# csbD Stress response protein CsbD in Bacillus subtilis

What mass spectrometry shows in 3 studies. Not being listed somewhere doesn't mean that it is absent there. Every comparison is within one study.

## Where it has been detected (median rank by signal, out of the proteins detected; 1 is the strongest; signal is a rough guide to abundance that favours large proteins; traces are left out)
* pellicle biofilm  rank 1600 of 2500 (1 study)

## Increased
* Bacillus subtilis strain 168 (KM0) cells grown in mineral salt medium | 75 g/L surfactin (10 min) vs untreated | 6.2x (n=3)
* Bacillus subtilis cultures grown in LB medium at 37 °C | 15 min at 54 °C vs before heat shock, wild type | 5.2x (n=3)
* Bacillus subtilis cultures grown in LB medium at 37 °C | 30 min at 54 °C vs before heat shock, wild type | 8.3x (n=3)
* Bacillus subtilis cultures grown in LB medium at 37 °C | 60 min at 54 °C vs before heat shock, wild type | 10x (n=3)

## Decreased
* pellicle biofilm of Bacillus subtilis NCIB 3610 | 20 h vs 8 h of biofilm growth | 31x (n=3)
* pellicle biofilm of Bacillus subtilis NCIB 3610 | 32 h vs 8 h of biofilm growth | 25x (n=3)